## Cavia porcellus GANAB (Gal_mutarotas_2 domain-containing protein) [H0V1E2]

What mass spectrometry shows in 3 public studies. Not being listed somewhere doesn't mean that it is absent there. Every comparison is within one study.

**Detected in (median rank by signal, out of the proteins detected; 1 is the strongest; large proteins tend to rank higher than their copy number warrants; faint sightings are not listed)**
* sclera | #170 of 6100 (1 study)
* choroid | #220 of 6700 (1 study)
* retina | #240 of 6600 (1 study)
* cochlea | #150 of 1300 (1 study)

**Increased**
* left ventricle free wall of guinea pig hearts | aortic constriction plus isoproterenol heart failure vs sham control | 1.4× (n=4)